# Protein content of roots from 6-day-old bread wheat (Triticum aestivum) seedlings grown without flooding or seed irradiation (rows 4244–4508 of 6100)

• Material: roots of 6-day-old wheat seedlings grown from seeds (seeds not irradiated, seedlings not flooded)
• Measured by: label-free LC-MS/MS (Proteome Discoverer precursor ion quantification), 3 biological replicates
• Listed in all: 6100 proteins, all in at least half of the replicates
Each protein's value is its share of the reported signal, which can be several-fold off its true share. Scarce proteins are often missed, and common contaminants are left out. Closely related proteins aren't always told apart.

| Id | Protein id | Description | Abundance (ppm) |
| --- | --- | --- | --- |
| LOC123105755 | A0A3B6KQF6 | FAS1 domain-containing protein | 9 |
| LOC123112508 | A0A3B6LPN0 | O-fucosyltransferase family protein | 8.9 |
| Wrab18 | Q7XAP5 | ABA inducible protein | 8.9 |
| LOC123105488 | A0A3B6KRN6 | AAA domain-containing protein | 8.9 |
| CAMPLR22A2D_LOCUS3361 | A0A1D5UIC2 | Genome assembly, chromosome: II | 8.9 |
| LOC123128679 | A0A3B6NVV7 | RIC1 domain-containing protein | 8.9 |
| LOC123181969 | A0A3B5ZXI9 | Pyruvate, phosphate dikinase | 8.9 |
| LOC123071710 | A0A3B6FUH9 | 4-hydroxy-7-methoxy-3-oxo-3,4-dihydro-2H-1,4-benzoxazin-2-yl glucosidebeta-D-glucosidase | 8.9 |
| LOC123166622 | A0A3B6TG32 | RING-type E3 ubiquitin transferase | 8.9 |
| LOC123044818 | A0A3B6C4Q0 | Asparagine--tRNA ligase | 8.9 |
| LOC123094951 | A0A3B6IU05 | NAD(P)H dehydrogenase (quinone) | 8.9 |
| LOC123161147 | A0A3B6SHX4 | Carbohydrate kinase PfkB domain-containing protein | 8.9 |
| TRAES_3BF156900020CFD_c1 | W5D4D4 | Uncharacterized protein | 8.9 |
| LOC123042911 | A0A3B6CHC7 | Peroxidase | 8.9 |
| LOC123133334 | W5A761 | RPN13_C domain-containing protein | 8.9 |
| LOC123136930 | A0A3B6PKF5 | RanBP2-type domain-containing protein | 8.9 |
| A0A3B6QNJ0 | A0A3B6QNJ0 | AP-1 complex subunit gamma | 8.9 |
| LOC123143155 | A0A3B6QC92 | RNA-binding protein NOB1 | 8.9 |
| LOC123091045 | A0A3B6INL9 | PfkB domain-containing protein | 8.9 |
| LOC123043877 | A0A3B6C161 | Protein kinase domain-containing protein | 8.9 |
| LOC123183354 | A0A3B5Y8J7 | HABP4_PAI-RBP1 domain-containing protein | 8.9 |
| LOC123159276 | A0A1D6SDJ5 | Uncharacterized protein | 8.8 |
| LOC123144654 | A0A3B6QED4 | GTP cyclohydrolase II | 8.8 |
| LOC123190136 | A0A3B6B442 | AA_kinase domain-containing protein | 8.8 |
| LOC123103683 | A0A3B6KIB1 | Trehalose 6-phosphate phosphatase | 8.8 |
| LOC123059276 | A0A3B6ES06 | Peptidase A1 domain-containing protein | 8.8 |
| A0A3B6R9Z0 | A0A3B6R9Z0 | ABC transporter C family member 10 | 8.8 |
| LOC123099140 | A0A3B6JS54 | Fe2OG dioxygenase domain-containing protein | 8.8 |
| LOC123080458 | A0A3B6H1C8 | C2 domain-containing protein | 8.8 |
| LOC123046086 | A0A3B6C9Z6 | Peptidase M20 dimerisation domain-containing protein | 8.8 |
| LOC123159018 | A0A3B6SDH3 | Uncharacterized protein | 8.8 |
| LOC123097430 | A0A3B6JH08 | NAC-A/B domain-containing protein | 8.8 |
| LOC123120080 | A0A3B6MNH0 | Trehalose 6-phosphate phosphatase | 8.8 |
| LOC123080269 | A0A3B6H106 | C3H1-type domain-containing protein | 8.8 |
| CAMPLR22A2D_LOCUS1798 | A0A1D5V0L1 | Genome assembly, chromosome: II | 8.8 |
| A0A3B6A2J8 | A0A3B6A2J8 | Purple acid phosphatase | 8.7 |
| LOC123168374 | A0A3B6TQD3 | DJ-1/PfpI domain-containing protein | 8.7 |
| A0A3B6HUN3 | A0A3B6HUN3 | Uncharacterized protein | 8.7 |
| LOC123146121 | A0A3B6QKH8 | S-(hydroxymethyl)glutathione dehydrogenase | 8.7 |
| LOC123165172 | A0A3B5ZPB4 | Aminotran_1_2 domain-containing protein | 8.7 |
| LOC123097705 | A0A3B6JJM3 | Uncharacterized protein | 8.7 |
| LOC123105900 | A0A3B6KR15 | DUF2428 domain-containing protein | 8.7 |
| LOC123191454 | A0A3B5XVY0 | REF/SRPP-like protein | 8.7 |
| LOC123139877 | A0A3B6PSD8 | 50S ribosomal protein L13 | 8.7 |
| LOC123187208 | A0A3B6AQH5 | HECT domain-containing protein | 8.7 |
| A0A3B6SD61 | A0A3B6SD61 | Polyadenylate-binding protein | 8.7 |
| LOC123159922 | A0A3B6U5Q8 | Ricin B lectin domain-containing protein | 8.7 |
| LOC123105410 | A0A3B6KNP3 | GB1/RHD3-type G domain-containing protein | 8.7 |
| A0A3B5Z3H0 | A0A3B5Z3H0 | Ribosomal_L12 domain-containing protein | 8.6 |
| LOC123161002 | A0A3B6SCN4 | COP1-interacting protein-related | 8.6 |
| LOC123168471 | A0A3B6TJ74 | Acid phosphatase | 8.6 |
| LOC123131656 | A0A3B5YYN1 | Peptide N-acetyl-beta-D-glucosaminyl asparaginase amidase A N-terminal domain-containing protein | 8.6 |
| LOC123099277 | A0A3B6U6D1 | sterol 22-desaturase | 8.6 |
| LOC100682431 | A0A3B6THW6 | PPDK_N domain-containing protein | 8.6 |
| A0A3B6FQC9 | A0A3B6FQC9 | Uncharacterized protein | 8.6 |
| A0A3B6RT20 | A0A3B6RT20 | 1,3-beta-glucan synthase | 8.6 |
| LOC123121081 | A0A3B5YWS7 | UDP-glucose:glycoprotein glucosyltransferase | 8.6 |
| LOC123189462 | A0A3B6B0J6 | UBX domain-containing protein | 8.5 |
| LOC123110751 | A0A3B6LHQ5 | CCHC-type domain-containing protein | 8.5 |
| CAMPLR22A2D_LOCUS550 | A0A1D5UUT1 | Genome assembly, chromosome: II | 8.5 |
| LOC123110856 | A0A3B5YSS6 | Uncharacterized protein | 8.5 |
| LOC123156997 | A0A3B6SQT9 | Cell wall hydroxyproline-rich glycoprotein | 8.5 |
| LOC123122101 | A0A3B6MUV8 | NAD(P)-bd_dom domain-containing protein | 8.5 |
| LOC123095582 | W5EPT9 | Mitochondrial ATPase inhibitor | 8.5 |
| LOC123135724 | A0A1D6B0F9 | Protein LURP-one-related 15 | 8.5 |
| CAMPLR22A2D_LOCUS1515 | A0A1D5UZ91 | Genome assembly, chromosome: II | 8.5 |
| LOC123070442 | A0A3B6EJH0 | Uncharacterized protein | 8.5 |
| LOC123078581 | A0A3B6GS01 | ATP-dependent RNA helicase | 8.5 |
| LOC123106013 | A0A3B6KRJ5 | RHOMBOID-like protein | 8.5 |
| LOC123146214 | A0A3B6QKW3 | Uncharacterized protein | 8.5 |
| LOC123062870 | A0A3B6EMN9 | NTF2 domain-containing protein | 8.5 |
| LOC123137803 | A0A3B6PM55 | DHHA1 domain-containing protein | 8.4 |
| TRAES_3BF065800040CFD_c1 | A0A077S5J8 | Aldo_ket_red domain-containing protein | 8.4 |
| LOC123052172 | A0A3B6D9S7 | Ribosome biogenesis protein WDR12 homolog | 8.4 |
| LOC123098409 | A0A3B6JNZ3 | RNA cytidine acetyltransferase | 8.4 |
| LOC123156306 | A0A3B6SHX6 | Serine/threonine protein phosphatase 2A regulatory subunit | 8.4 |
| LOC123062260 | A0A3B6EJK0 | Usp domain-containing protein | 8.4 |
| FBA20 | A0A2P1E8T1 | Fructose-1,6-bisphosphate aldolase 20 | 8.4 |
| LOC123165817 | A0A3B6TKY5 | Haloacid dehalogenase-like hydrolase domain-containing protein 3 | 8.4 |
| LOC123092051 | A0A3B6IS69 | TRAFD1/XAF1 zinc finger domain-containing protein | 8.4 |
| A0A3B6LID2 | A0A3B6LID2 | GLTSCR1 domain-containing protein | 8.4 |
| IVR1 | S4Z3F2 | ATP synthase subunit alpha, chloroplastic | 8.4 |
| LOC123096045 | A0A3B6JG58 | ELYS domain-containing protein | 8.4 |
| LOC123112653 | A0A3B6LPY9 | Uncharacterized protein | 8.3 |
| LOC123046267 | A0A3B6CD54 | 4HBT domain-containing protein | 8.3 |
| A0A3B6R7F1 | A0A3B6R7F1 | Uncharacterized protein | 8.3 |
| LOC123103319 | Q4KUK8 | Cinnamoyl-CoA reductase | 8.3 |
| COQ6 | A0A3B6N1V5 | Ubiquinone biosynthesis monooxygenase COQ6, mitochondrial | 8.3 |
| LOC123120000 | A0A3B6MLX4 | Aminopeptidase | 8.3 |
| LOC123114204 | A0A3B5YTZ0 | Uncharacterized protein | 8.3 |
| LOC123086939 | A0A3B6I001 | ELYS domain-containing protein | 8.3 |
| LOC123063429 | A0A3B5Y4C6 | Small-subunit processome Utp12 domain-containing protein | 8.3 |
| LOC123080302 | A0A3B6H168 | Uncharacterized protein | 8.3 |
| LOC123183280 | A0A3B6A1X7 | Glucan endo-1,3-beta-D-glucosidase | 8.3 |
| LOC123059719 | A0A3B6ETV2 | GDSL esterase/lipase | 8.2 |
| LOC123079238 | A0A3B6GZK9 | Heat shock 70 kDa protein, mitochondrial | 8.2 |
| GALT-A | I6QEE0 | Galactosyltransferase A | 8.2 |
| A0A3B6I7C6 | A0A3B6I7C6 | 50S ribosomal protein L9, chloroplastic | 8.2 |
| A0A3B6QNS8 | A0A3B6QNS8 | eIF-2B GDP-GTP exchange factor subunit epsilon | 8.2 |
| LOC123091307 | A0A3B6ILP3 | Aldehyde dehydrogenase | 8.2 |
| LOC123078154 | A0A3B6GUR0 | BSD domain-containing protein | 8.2 |
| LOC123042913 | A0A3B6CH85 | Peroxidase | 8.2 |
| LOC123163807 | A0A3B6TUC1 | Crooked neck protein | 8.2 |
| LOC123119456 | A0A3B6MLC2 | Methylcrotonoyl-CoA carboxylase subunit alpha, mitochondrial | 8.2 |
| LOC123102797 | A0A3B6LIX8 | Defective in cullin neddylation protein | 8.2 |
| LOC123079371 | A0A3B6GZV2 | Vacuole membrane protein KMS1 | 8.2 |
| TaBx6-2 | A0A6J4BJG4 | 2-oxoglutarate-dependent dioxygenase | 8.2 |
| LOC123079327 | A0A3B6GZP0 | Protein MON2 homolog | 8.2 |
| LOC123156180 | A0A3B6SGV2 | Fucosyltransferase | 8.2 |
| LOC123157352 | A0A3B6S9U6 | LysM domain-containing protein | 8.1 |
| TRAES_3BF048400030CFD_c1 | W5CWQ6 | NAD(P)H dehydrogenase (quinone) | 8.1 |
| LOC123105021 | A0A3B6KPJ5 | Uncharacterized protein | 8.1 |
| LOC123062680 | A0A3B6ELP6 | Glyco_hydro_18 domain-containing protein | 8.1 |
| LOC123163725 | A0A3B6TJC7 | Saposin B-type domain-containing protein | 8.1 |
| LOC123060587 | A0A3B6EKF0 | AIR carboxylase | 8.1 |
| LOC123126557 | A0A3B5YWZ0 | MFS domain-containing protein | 8.1 |
| LOC123051741 | A0A3B6D847 | Peptidase A1 domain-containing protein | 8.1 |
| LOC123077124 | A0A3B6GQD9 | TFIIS N-terminal domain-containing protein | 8.1 |
| LOC123111589 | A0A3B6LJ55 | Charged multivesicular body protein 4b | 8.1 |
| LOC123123953 | A0A3B6N2V3 | E3 ubiquitin-protein ligase listerin | 8.1 |
| LOC123105032 | A0A3B6KQ58 | Beta-glucosidase | 8.1 |
| LOC123165319 | A0A3B6TBM9 | Membrane protein of ER body-like protein | 8.1 |
| LOC123187417 | A0A3B6AS20 | Peptidylprolyl isomerase | 8.1 |
| PHT1.9-D1 | A0A0E3IET8 | H(+)/Pi cotransporter | 8.1 |
| LOC123127034 | A0A3B5YY67 | Peroxidase | 8.1 |
| LOC123120018 | A0A3B6MM11 | CCR4-NOT transcription complex subunit 11 | 8.1 |
| LOC123062382 | A0A3B6EKC9 | Uncharacterized protein | 8.1 |
| LOC123053165 | A0A3B6DCX5 | Formylglycinamide ribonucleotide amidotransferase | 8 |
| LOC123054871 | A0A3B6DLF6 | Glycosyltransferase | 8 |
| LOC123136025 | A0A3B6PIS8 | NB-ARC domain-containing protein | 8 |
| A0A3B6EJ64 | A0A3B6EJ64 | Uncharacterized protein | 8 |
| A0A3B6FKP0 | A0A3B6FKP0 | PH domain-containing protein | 8 |
| LOC123121599 | A0A3B6MTF7 | Uncharacterized protein | 8 |
| LOC123122450 | A0A3B6MW86 | MaoC-like domain-containing protein | 8 |
| LOC123181443 | A0A3B5ZTR6 | 3-hydroxyisobutyryl-CoA hydrolase | 8 |
| LOC123046965 | A0A3B6CE64 | Uncharacterized protein | 8 |
| LOC123124780 | A0A3B6MRF4 | Uncharacterized protein | 8 |
| TRAES_3BF110600040CFD_c1 | A0A077RX38 | t-SNARE coiled-coil homology domain-containing protein | 8 |
| A0A3B6SRD5 | A0A3B6SRD5 | Peroxidase | 8 |
| LOC123145429 | A0A3B6QKT3 | GalP_UDP_transf domain-containing protein | 8 |
| Q5MD68 | Q5MD68 | 0.19 dimeric alpha-amylase inhibitor | 8 |
| LOC123063423 | Q4JH28 | Beta-1,3-glucanase | 8 |
| CAMPLR22A2D_LOCUS5681 | A0A1D5UUC8 | Genome assembly, chromosome: II | 8 |
| LOC123191150 | A0A3B6B961 | Inorganic diphosphatase | 8 |
| LOC123087447 | A0A3B6I292 | Serine/threonine-protein phosphatase | 7.9 |
| LOC123138323 | A0A3B6PQ43 | F-box domain-containing protein | 7.9 |
| LOC123077623 | A0A3B6GSL2 | Alba domain-containing protein | 7.9 |
| LOC780603 | A0A3B6RNI4 | Ribosomal_L2_C domain-containing protein | 7.9 |
| LOC123167316 | A0A3B6U0I3 | Sucrose synthase | 7.9 |
| LOC123076851 | A0A3B6GNY9 | Glycosyltransferase 61 catalytic domain-containing protein | 7.9 |
| LOC123162009 | A0A3B6SJ82 | Alpha-soluble NSF attachment protein | 7.9 |
| LOC123048093 | A0A3B6D3K3 | Aldo_ket_red domain-containing protein | 7.9 |
| LOC123110550 | A0A3B6LHA7 | OTU domain-containing protein | 7.9 |
| LOC123183920 | A0A3B5XSU1 | Single-stranded DNA binding protein Ssb-like OB fold domain-containing protein | 7.9 |
| LOC123160917 | A0A3B6S8W5 | Fe2OG dioxygenase domain-containing protein | 7.9 |
| LOC123055154 | A0A3B6DMZ3 | Vacuolar protein sorting-associated protein 41 homolog | 7.9 |
| LOC123148444 | A0A3B6RNB6 | FAD-binding PCMH-type domain-containing protein | 7.8 |
| LOC123180953 | A0A3B5ZTK4 | Gln-synt_C domain-containing protein | 7.8 |
| LOC123045388 | A0A3B6AYI4 | Metallophos domain-containing protein | 7.8 |
| LOC123063015 | A0A3B6EQC4 | Uncharacterized protein | 7.8 |
| LOC123169262 | A0A3B6TBV3 | DEP domain-containing protein | 7.8 |
| A0A3B6MPH6 | A0A3B6MPH6 | eIF-2B GDP-GTP exchange factor subunit alpha | 7.8 |
| A0A3B6ASI1 | A0A3B6ASI1 | Symplekin | 7.8 |
| A0A3B6MRH3 | A0A3B6MRH3 | AMP-binding domain-containing protein | 7.8 |
| LOC123088590 | A0A3B6I3B8 | Monocopper oxidase-like protein SKU5 | 7.8 |
| LOC123147570 | A0A3B6RKK0 | L-gulonolactone oxidase | 7.8 |
| LOC123113959 | A0A3B6LWB4 | Multiple inositol polyphosphate phosphatase 1 | 7.8 |
| A0A3B6LMY7 | A0A3B6LMY7 | Methyltransferase | 7.8 |
| LOC123164452 | A0A3B6RNP8 | Protein RER1 | 7.8 |
| LOC123043793 | A0A3B5XXP0 | Tobamovirus multiplication protein 2A | 7.8 |
| TRAES_3BF116200110CFD_c1 | A0A077S075 | Component of oligomeric Golgi complex 4 | 7.8 |
| LOC123151765 | A0A3B6RID6 | Sulfite oxidase | 7.8 |
| A0A3B5YYW7 | A0A3B5YYW7 | Fe2OG dioxygenase domain-containing protein | 7.7 |
| LOC123121477 | A0A3B6MQ90 | UBX domain-containing protein | 7.7 |
| LOC123106492 | A0A3B5YRP3 | Enoyl reductase (ER) domain-containing protein | 7.7 |
| LOC123145549 | A0A3B6QKG3 | M16C_associated domain-containing protein | 7.7 |
| LOC123181697 | A0A3B5ZWE0 | Phosphoglycerate dehydrogenase | 7.7 |
| LOC123084963 | A0A3B6HQ27 | Cytochrome b561 and DOMON domain-containing protein | 7.7 |
| LOC123063152 | A0A3B6ER03 | GYF domain-containing protein | 7.7 |
| LOC123189855 | A0A3B6C9V2 | Uncharacterized protein | 7.7 |
| LOC123152152 | A0A3B6REJ1 | Ribosomal protein L30 ferredoxin-like fold domain-containing protein | 7.7 |
| LOC123180572 | W5AA91 | Importin subunit alpha | 7.7 |
| A0A3B6GQ95 | A0A3B6GQ95 | PB1 domain-containing protein | 7.6 |
| LOC123054976 | A0A3B6DLT2 | RRM domain-containing protein | 7.6 |
| LOC123045459 | A0A3B6C7C2 | PAP2_C domain-containing protein | 7.6 |
| TRAES_3BF068900080CFD_c1 | A0A077RYV4 | Lysine ketoglutarate reductase trans-splicing related 1 | 7.6 |
| LOC123136559 | A0A3B6PJB9 | TROVE domain-containing protein | 7.6 |
| LOC123164002 | A0A3B6TVK6 | Epimerase domain-containing protein | 7.6 |
| LOC123148009 | A0A3B6RIU3 | Serine/threonine-protein phosphatase 2A 55 kDa regulatory subunit B | 7.6 |
| A0A3B6JJX2 | A0A3B6JJX2 | Paladin | 7.6 |
| LOC123063038 | A0A3B6EPE4 | AAI domain-containing protein | 7.6 |
| LOC123063409 | A0A3B6ES95 | Uncharacterized protein | 7.6 |
| LOC123093507 | A0A3B6IUD0 | AAI domain-containing protein | 7.6 |
| LOC123182760 | A0A3B5Y4U2 | HABP4_PAI-RBP1 domain-containing protein | 7.6 |
| LOC123169484 | A0A3B6TDA7 | glutathione transferase | 7.6 |
| LOC123136672 | A0A3B6PLI9 | Pentacotripeptide-repeat region of PRORP domain-containing protein | 7.6 |
| LOC123104900 | A0A3B6KNW8 | GCK domain-containing protein | 7.6 |
| LOC123044489 | A0A3B6C3K3 | Insulin degrading enzyme | 7.6 |
| FEN1 | A0A3B5Y5H6 | Flap endonuclease 1 | 7.5 |
| LOC123078153 | A0A3B6GQ76 | Glutamyl-tRNA synthetase | 7.5 |
| LOC123087519 | A0A3B6I072 | Arf-GAP domain-containing protein | 7.5 |
| LOC123129123 | A0A3B6NVP2 | Electron transfer flavoprotein subunit beta | 7.5 |
| LOC123058087 | A0A3B5Y2M8 | G10 protein | 7.5 |
| LOC123138541 | A0A3B6PT75 | NUC173 domain-containing protein | 7.5 |
| LOC123190621 | A0A3B6B6A4 | Fe2OG dioxygenase domain-containing protein | 7.5 |
| LOC123142823 | A0A3B5Z432 | Nop domain-containing protein | 7.5 |
| LOC123121566 | A0A3B6MRU0 | RING-type domain-containing protein | 7.5 |
| LOC123120961 | A0A3B6MQE0 | PABS domain-containing protein | 7.5 |
| LOC123105353 | A0A3B6KR08 | AAA domain-containing protein | 7.5 |
| TPS | B6DT12 | Alpha,alpha-trehalose-phosphate synthase (UDP-forming) | 7.5 |
| A0A3B6RFG7 | A0A3B6RFG7 | Abhydrolase_3 domain-containing protein | 7.4 |
| A0A3B6A2G0 | A0A3B6A2G0 | DYW_deaminase domain-containing protein | 7.4 |
| A0A3B6KTJ6 | A0A3B6KTJ6 | Epimerase domain-containing protein | 7.4 |
| LOC123051979 | A0A3B6C213 | non-specific serine/threonine protein kinase | 7.4 |
| LOC123143903 | A0A3B6QER2 | Uncharacterized protein | 7.4 |
| LOC123128363 | A0A3B6NTZ3 | Exocyst complex component Sec6 | 7.4 |
| LOC123127646 | A0A3B6NQM3 | Eukaryotic translation initiation factor 2A | 7.4 |
| LOC123087844 | A0A3B6HZM2 | WD_REPEATS_REGION domain-containing protein | 7.4 |
| DMAS1-B | A0A1D5XGW0 | Deoxymugineic acid synthase 1-B | 7.4 |
| LOC123104190 | A0A3B6MU24 | Heat shock 70 kDa protein, mitochondrial | 7.4 |
| LOC543217 | P24846 | 4-hydroxy-tetrahydrodipicolinate synthase 1, chloroplastic | 7.4 |
| LOC542896 | A0A3B6KSH4 | Beta-amylase | 7.4 |
| LOC123191020 | A0A3B6B848 | Anamorsin homolog | 7.4 |
| LOC123075169 | A0A3B6GZT4 | Uncharacterized protein | 7.4 |
| LOC123084917 | A0A3B6HMV9 | FAD-binding domain-containing protein | 7.4 |
| A0A3B6KEF3 | A0A3B6KEF3 | Glutathione synthetase | 7.4 |
| LOC123158596 | A0A3B6RIL7 | Uncharacterized protein | 7.4 |
| LOC123045770 | A0A3B6C8K9 | Mannan endo-1,4-beta-mannosidase | 7.3 |
| CAMPLR22A2D_LOCUS3577 | A0A1D5UU46 | Gamma-tubulin complex component | 7.3 |
| LOC123187273 | A0A3B6ARB9 | Dihydrolipoamide acetyltransferase component of pyruvate dehydrogenase complex | 7.3 |
| LOC123098793 | A0A3B6JNX3 | Glycinamide ribonucleotide synthetase | 7.3 |
| LOC123098287 | A0A3B6JNI4 | CCT-beta | 7.3 |
| A0A3B6AWW2 | A0A3B6AWW2 | SEC7 domain-containing protein | 7.3 |
| LOC100682443 | D9YT79 | Nucleotide pyrophosphatase/phosphodiesterase | 7.3 |
| LOC123135778 | A0A3B6PGB9 | GST C-terminal domain-containing protein | 7.3 |
| LOC123077098 | A0A3B6GL20 | DUF6598 domain-containing protein | 7.3 |
| LOC123077625 | A0A3B6GT32 | Glutathione S-transferase | 7.3 |
| LOC123143309 | A0A3B6QBY7 | Uncharacterized protein | 7.3 |
| LOC123180018 | A0A3B5ZNP9 | Poly [ADP-ribose] polymerase | 7.3 |
| LOC123159173 | A0A3B6SKI2 | PRKCSH domain-containing protein | 7.3 |
| LOC123040369 | A0A3B5XWI1 | Uncharacterized protein | 7.3 |
| LOC123060482 | A0A3B6ECH5 | Aminotran_1_2 domain-containing protein | 7.3 |
| LOC123154472 | A0A3B6RME0 | Glycosyltransferase | 7.3 |
| LOC123054439 | A0A3B5Y157 | Beta-mannosidase | 7.3 |
| LOC123044164 | A0A3B6C2E6 | Enoyl reductase (ER) domain-containing protein | 7.2 |
| LOC123148856 | A0A3B6RKQ5 | HMA domain-containing protein | 7.2 |
| LOC123152492 | A0A3B6RD60 | Uncharacterized protein | 7.2 |
| LOC123057229 | A0A3B5Y2J3 | Subtilisin-like protease | 7.2 |
| TRAES_3BF082000040CFD_c1 | W5CPX4 | PKS_ER domain-containing protein | 7.2 |
| LOC123113322 | A0A3B6LT95 | Beta-glucosidase | 7.2 |
| LOC123044666 | A0A3B6C4E5 | TOG domain-containing protein | 7.2 |
| LOC123155478 | A0A3B6SFY2 | Transmembrane 9 superfamily member | 7.2 |
| LOC123167764 | A0A3B6TJK1 | Carboxypeptidase | 7.2 |
| CAMPLR22A2D_LOCUS2374 | A0A7H4LGM6 | Genome assembly, chromosome: II | 7.2 |
| LOC123188489 | A0A3B6AXX8 | Helicase ATP-binding domain-containing protein | 7.2 |
| LOC123123649 | A0A3B6N1Q6 | ULP_PROTEASE domain-containing protein | 7.2 |
| LOC123165657 | A0A3B6TIS2 | Peptidylprolyl isomerase | 7.1 |
| LOC123076977 | A0A3B6EDK9 | PB1 domain-containing protein | 7.1 |
| LOC123104566 | A0A3B6KJU3 | TFIIB-type domain-containing protein | 7.1 |
| A0A3B6KUH5 | A0A3B6KUH5 | 2-phosphoglycerate kinase | 7.1 |
| LOC123045150 | A0A3B6C5U2 | DDRGK domain-containing protein 1 | 7.1 |
| LOC123127666 | A0A3B6NP84 | Protein kinase domain-containing protein | 7.1 |
| LOC123095691 | A0A3B6JER0 | Serine/threonine protein phosphatase 2A regulatory subunit | 7.1 |
| A0A3B6GZD3 | A0A3B6GZD3 | 3-hydroxyisobutyryl-CoA hydrolase | 7.1 |
| LOC123166022 | A0A3B6TEH1 | Ubiquitin-like domain-containing protein | 7.1 |